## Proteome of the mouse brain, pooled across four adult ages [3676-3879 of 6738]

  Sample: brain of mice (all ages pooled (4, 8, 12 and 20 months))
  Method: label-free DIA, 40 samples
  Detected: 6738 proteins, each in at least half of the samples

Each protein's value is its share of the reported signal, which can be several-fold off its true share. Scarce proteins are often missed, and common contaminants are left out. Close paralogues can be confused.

3676. Snw1, SNW domain-containing protein 1  16 ppm
3677. Scg3, Secretogranin-3  16 ppm
3678. Csnk1g2, Casein kinase I isoform gamma-2  16 ppm
3679. Stk4, Serine/threonine-protein kinase 4  16 ppm
3680. Cyth1, Cytohesin-1  16 ppm
3681. Cald1, Caldesmon 1  16 ppm
3682. Sorl1, Sortilin-related receptor  16 ppm
3683. Dpp7, Dipeptidyl peptidase 2  16 ppm
3684. Ctnnbl1, Beta-catenin-like protein 1  16 ppm
3685. Kcna6, Potassium voltage-gated channel subfamily A member 6  16 ppm
3686. Cpd, Carboxypeptidase D  16 ppm
3687. Etnppl, Ethanolamine-phosphate phospho-lyase  16 ppm
3688. Smarca5, SWI/SNF-related matrix-associated actin-dependent regulator of chromatin subfamily A member 5  16 ppm
3689. Phkb, Phosphorylase b kinase regulatory subunit beta  16 ppm
3690. Psd, PH and SEC7 domain-containing protein 1  16 ppm
3691. Mcat, Malonyl-CoA-acyl carrier protein transacylase, mitochondrial  16 ppm
3692. Scn4b, Sodium channel regulatory subunit beta-4  16 ppm
3693. Mvk, Mevalonate kinase  16 ppm
3694. Scn8a, Sodium channel protein type 8 subunit alpha  16 ppm
3695. Dpy30, Protein dpy-30 homolog  16 ppm
3696. Slc8a3, Sodium/calcium exchanger 3  16 ppm
3697. As3mt, Arsenite methyltransferase  16 ppm
3698. Chchd7, Coiled-coil-helix-coiled-coil-helix domain-containing protein 7  16 ppm
3699. Cdh10, Cadherin-10  16 ppm
3700. Syt6, Synaptotagmin-6  16 ppm
3701. Tmem201, Transmembrane protein 201  16 ppm
3702. Thyn1, Thymocyte nuclear protein 1  16 ppm
3703. Kcnj4, Inward rectifier potassium channel 4  16 ppm
3704. Ppat, Amidophosphoribosyltransferase  16 ppm
3705. Nsun2, RNA cytosine C(5)-methyltransferase NSUN2  16 ppm
3706. Lpcat3, Lysophospholipid acyltransferase 5  16 ppm
3707. Pisd, Phosphatidylserine decarboxylase proenzyme, mitochondrial  16 ppm
3708. Sh2b1, SH2B adapter protein 1  16 ppm
3709. Qrsl1, Glutamyl-tRNA(Gln) amidotransferase subunit A, mitochondrial  16 ppm
3710. Pde12, 2',5'-phosphodiesterase 12  16 ppm
3711. Mri1, Methylthioribose-1-phosphate isomerase  16 ppm
3712. Map3k5, Mitogen-activated protein kinase kinase kinase 5  16 ppm
3713. Ybx1, Y-box-binding protein 1  16 ppm
3714. Eef1akmt1, EEF1A lysine methyltransferase 1  16 ppm
3715. Gatad2b, Transcriptional repressor p66-beta  16 ppm
3716. Sf3b6, Splicing factor 3B subunit 6  16 ppm
3717. Shc3, SHC-transforming protein 3  16 ppm
3718. Mrps24, Small ribosomal subunit protein uS3m  16 ppm
3719. Lman2l, VIP36-like protein  16 ppm
3720. Atp13a1, Endoplasmic reticulum transmembrane helix translocase  16 ppm
3721. Cnpy3, Protein canopy homolog 3  16 ppm
3722. Phka1, Phosphorylase b kinase regulatory subunit alpha, skeletal muscle isoform  15 ppm
3723. Fxn, Frataxin, mitochondrial  15 ppm
3724. Rmnd1, Required for meiotic nuclear division protein 1 homolog  15 ppm
3725. Arfip1, Arfaptin-1  15 ppm
3726. Clip3, CAP-Gly domain-containing linker protein 3  15 ppm
3727. Srp72, Signal recognition particle subunit SRP72  15 ppm
3728. Cfdp1, Craniofacial development protein 1  15 ppm
3729. Vkorc1l1, Vitamin K epoxide reductase complex subunit 1-like protein 1  15 ppm
3730. Dkk3, Dickkopf-related protein 3  15 ppm
3731. Sphk2, Sphingosine kinase 2  15 ppm
3732. Mapk8, Mitogen-activated protein kinase 8  15 ppm
3733. Diablo, Diablo IAP-binding mitochondrial protein  15 ppm
3734. Eps8, Epidermal growth factor receptor kinase substrate 8  15 ppm
3735. Supt5h, Transcription elongation factor SPT5  15 ppm
3736. Ferry3, FERRY endosomal RAB5 effector complex subunit 3  15 ppm
3737. Nhlrc2, NHL repeat-containing protein 2  15 ppm
3738. Tmem68, DGAT1/2-independent enzyme synthesizing storage lipids  15 ppm
3739. Pon2, Serum paraoxonase/arylesterase 2  15 ppm
3740. Ttc9b, Tetratricopeptide repeat protein 9B  15 ppm
3741. Clpx, ATP-dependent clpX-like chaperone, mitochondrial  15 ppm
3742. Mvp, Major vault protein  15 ppm
3743. Pip5k1a, Phosphatidylinositol 4-phosphate 5-kinase type-1 alpha  15 ppm
3744. Retreg2, Reticulophagy regulator 2  15 ppm
3745. Tbce, Tubulin-specific chaperone E  15 ppm
3746. Kyat1, Kynurenine--oxoglutarate transaminase 1  15 ppm
3747. Paox, Peroxisomal N(1)-acetyl-spermine/spermidine oxidase  15 ppm
3748. Ipo4, Importin-4  15 ppm
3749. Gns, N-acetylglucosamine-6-sulfatase  15 ppm
3750. Slc12a9, Solute carrier family 12 member 9  15 ppm
3751. Mpdz, Multiple PDZ domain protein  15 ppm
3752. Ccdc9, Coiled-coil domain-containing protein 9  15 ppm
3753. Gar1, H/ACA ribonucleoprotein complex subunit 1  15 ppm
3754. Luc7l, Putative RNA-binding protein Luc7-like 1  15 ppm
3755. Abcb9, ABC-type oligopeptide transporter ABCB9  15 ppm
3756. Akt1s1, Proline-rich AKT1 substrate 1  15 ppm
3757. Osbpl6, Oxysterol-binding protein-related protein 6  15 ppm
3758. Sft2d2, Vesicle transport protein SFT2B  15 ppm
3759. Sars2, Serine--tRNA ligase, mitochondrial  15 ppm
3760. Atp8a2, Phospholipid-transporting ATPase IB  15 ppm
3761. Arhgef33, Rho guanine nucleotide exchange factor 33  15 ppm
3762. Rab11fip2, Rab11 family-interacting protein 2  15 ppm
3763. Xpot, Exportin-T  15 ppm
3764. Mrps9, Small ribosomal subunit protein uS9m  15 ppm
3765. Tmem222, Transmembrane protein 222  15 ppm
3766. Hace1, E3 ubiquitin-protein ligase HACE1  15 ppm
3767. Pmch, Pro-MCH  15 ppm
3768. Mrpl37, Large ribosomal subunit protein mL37  15 ppm
3769. Inpp5f, Phosphatidylinositide phosphatase SAC2  15 ppm
3770. Serpinb9, Leukocyte elastase inhibitor  15 ppm
3771. Smarca4, SWI/SNF-related matrix-associated actin-dependent regulator of chromatin subfamily A member 4  15 ppm
3772. Mrtfb, Myocardin-related transcription factor B  15 ppm
3773. Ldah, Lipid droplet-associated hydrolase  15 ppm
3774. Sart3, Spliceosome associated factor 3, U4/U6 recycling protein  15 ppm
3775. Grip1, Glutamate receptor-interacting protein 1  15 ppm
3776. Lyrm7, Complex III assembly factor LYRM7  15 ppm
3777. Arr3, Arrestin-C  15 ppm
3778. Glyr1, Cytokine-like nuclear factor N-PAC  15 ppm
3779. Itga6, Integrin alpha-6  15 ppm
3780. Hmgn3, High mobility group nucleosome-binding domain-containing protein 3  15 ppm
3781. Luzp1, Leucine zipper protein 1  15 ppm
3782. Fhit, Bis(5'-adenosyl)-triphosphatase  15 ppm
3783. Nap1l5, Nucleosome assembly protein 1-like 5  15 ppm
3784. Sh3kbp1, SH3 domain-containing kinase-binding protein 1  15 ppm
3785. Bag1, BAG family molecular chaperone regulator 1  15 ppm
3786. Nwd2, NACHT and WD repeat domain-containing protein 2  15 ppm
3787. Tk2, Thymidine kinase 2, mitochondrial  15 ppm
3788. Tbc1d10a, TBC1 domain family member 10A  15 ppm
3789. Mrpl47, Large ribosomal subunit protein uL29m  15 ppm
3790. Mrpl4, Large ribosomal subunit protein uL4m  15 ppm
3791. Mms19, MMS19 nucleotide excision repair protein homolog  15 ppm
3792. Gramd1b, Protein Aster-B  15 ppm
3793. Spock1, Testican-1  15 ppm
3794. Raph1, Ras association (RalGDS/AF-6) and pleckstrin homology domains 1  15 ppm
3795. Cd99l2, CD99 antigen-like protein 2  15 ppm
3796. Tubgcp3, Gamma-tubulin complex component 3  15 ppm
3797. Hgsnat, Heparan-alpha-glucosaminide N-acetyltransferase  15 ppm
3798. Ankrd28, Serine/threonine-protein phosphatase 6 regulatory ankyrin repeat subunit A  15 ppm
3799. Gpc4, Glypican-4  15 ppm
3800. Ythdf1, YTH domain-containing family protein 1  15 ppm
3801. Grik3, Glutamate receptor ionotropic, kainate 3  15 ppm
3802. Eps8l2, Epidermal growth factor receptor kinase substrate 8-like protein 2  15 ppm
3803. Tenm2, Teneurin-2  15 ppm
3804. Sgpl1, Sphingosine-1-phosphate lyase 1  15 ppm
3805. Ighg2b, Immunoglobulin heavy constant gamma 2B  15 ppm
3806. Gpaa1, GPI-anchor transamidase component GPAA1  15 ppm
3807. Sugct, Succinyl-CoA:glutarate CoA-transferase  15 ppm
3808. Cbl, E3 ubiquitin-protein ligase CBL  15 ppm
3809. Dtd2, D-aminoacyl-tRNA deacylase 2  15 ppm
3810. Lyn, Tyrosine-protein kinase Lyn  15 ppm
3811. Mrpl38, Large ribosomal subunit protein mL38  15 ppm
3812. Myh11, Myosin-11  15 ppm
3813. Ttl, Tubulin--tyrosine ligase  15 ppm
3814. Trappc8, Trafficking protein particle complex 8  15 ppm
3815. Vps26c, Vacuolar protein sorting-associated protein 26C  15 ppm
3816. Sestd1, SEC14 domain and spectrin repeat-containing protein 1  15 ppm
3817. Rapgef5, Rap guanine nucleotide exchange factor 5  15 ppm
3818. Lysmd2, LysM and putative peptidoglycan-binding domain-containing protein 2  15 ppm
3819. Fbll1, RNA 2'-O-methyltransferase FBLL1  15 ppm
3820. Tnfaip8, Tumor necrosis factor alpha-induced protein 8  15 ppm
3821. Birc6, Dual E2 ubiquitin-conjugating enzyme/E3 ubiquitin-protein ligase BIRC6  15 ppm
3822. Hecw2, E3 ubiquitin-protein ligase HECW2  15 ppm
3823. Dnajb14, DnaJ homolog subfamily B member 14  15 ppm
3824. Pnpla8, Calcium-independent phospholipase A2-gamma  15 ppm
3825. Plxna2, Plexin-A2  15 ppm
3826. Zdhhc17, Palmitoyltransferase ZDHHC17  15 ppm
3827. Ctps2, CTP synthase 2  15 ppm
3828. Trpm3, Transient receptor potential cation channel subfamily M member 3  15 ppm
3829. Sdf2l1, Stromal cell-derived factor 2-like protein 1  15 ppm
3830. Cpne3, Copine-3  15 ppm
3831. Josd2, Josephin-2  15 ppm
3832. Sf3b4, Splicing factor 3B subunit 4  15 ppm
3833. Stat3, Signal transducer and activator of transcription 3  15 ppm
3834. Kif5a, Kinesin heavy chain isoform 5A  15 ppm
3835. Commd3, COMM domain-containing protein 3  15 ppm
3836. Unc119, Protein unc-119 homolog A  15 ppm
3837. Mrpl21, Large ribosomal subunit protein bL21m  15 ppm
3838. Pcbp4, Poly(rC)-binding protein 4  15 ppm
3839. Nat14, Probable N-acetyltransferase 14  15 ppm
3840. Abca2, ATP-binding cassette sub-family A member 2  15 ppm
3841. Cdc23, Cell division cycle protein 23 homolog  15 ppm
3842. Lrrc40, Leucine-rich repeat-containing protein 40  15 ppm
3843. Alg5, Dolichyl-phosphate beta-glucosyltransferase  14 ppm
3844. Serpinh1, Serpin H1  14 ppm
3845. Dusp28, Dual specificity phosphatase 28  14 ppm
3846. Cd44, CD44 antigen  14 ppm
3847. Uprt, Uracil phosphoribosyltransferase homolog  14 ppm
3848. Faf1, FAS-associated factor 1  14 ppm
3849. Clptm1l, Lipid scramblase CLPTM1L  14 ppm
3850. Tsc2, Tuberin  14 ppm
3851. Numa1, Nuclear mitotic apparatus protein 1  14 ppm
3852. Otud6b, Deubiquitinase OTUD6B  14 ppm
3853. Mrpl55, Large ribosomal subunit protein mL55  14 ppm
3854. Gstt3, Glutathione S-transferase theta-3  14 ppm
3855. Fam98a, Protein FAM98A  14 ppm
3856. Ermp1, Endoplasmic reticulum metallopeptidase 1  14 ppm
3857. Retreg3, Reticulophagy regulator 3  14 ppm
3858. Mrps18a, Large ribosomal subunit protein mL66  14 ppm
3859. Ttc39b, Tetratricopeptide repeat protein 39B  14 ppm
3860. Tmed8, Protein TMED8  14 ppm
3861. Fam120b, Constitutive coactivator of peroxisome proliferator-activated receptor gamma  14 ppm
3862. Cdh23, Cadherin-23  14 ppm
3863. Polr2h, DNA-directed RNA polymerases I, II, and III subunit RPABC3  14 ppm
3864. Uqcc3, Ubiquinol-cytochrome-c reductase complex assembly factor 3  14 ppm
3865. Actl6a, Actin-like protein 6A  14 ppm
3866. Mia3, Transport and Golgi organization protein 1 homolog  14 ppm
3867. Drg1, Developmentally-regulated GTP-binding protein 1  14 ppm
3868. Zer1, Protein zer-1 homolog  14 ppm
3869. Exoc6, Exocyst complex component 6  14 ppm
3870. Ankmy2, Ankyrin repeat and MYND domain-containing protein 2  14 ppm
3871. Rpa1, Replication protein A 70 kDa DNA-binding subunit  14 ppm
3872. Washc1, WASH complex subunit 1  14 ppm
3873. Emc6, ER membrane protein complex subunit 6  14 ppm
3874. Phkg1, Phosphorylase b kinase gamma catalytic chain, skeletal muscle/heart isoform  14 ppm
3875. Vps37c, Vacuolar protein sorting-associated protein 37C  14 ppm
3876. Mtmr6, Phosphatidylinositol-3,5-bisphosphate 3-phosphatase MTMR6  14 ppm
3877. Rell2, RELT-like protein 2  14 ppm
3878. Stk38l, Serine/threonine-protein kinase 38-like  14 ppm
3879. Dis3l2, DIS3-like exonuclease 2  14 ppm